# tun, Protein N-terminal glutamine amidohydrolase in Drosophila melanogaster

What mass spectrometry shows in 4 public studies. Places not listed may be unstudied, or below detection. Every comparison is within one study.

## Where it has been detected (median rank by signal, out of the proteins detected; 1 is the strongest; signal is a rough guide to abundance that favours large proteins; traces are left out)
- S2R+ cells [#2200 of 4200 (1 study)]
- head [#3400 of 5800 (2 studies, 3300 to 3400)]

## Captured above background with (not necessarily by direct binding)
- MIM-Emerald pull-down vs yw control pull-down, in anti-GFP pull-downs from salivary glands of third instar Drosophila melanogaster larvae: 4.9× (n=4)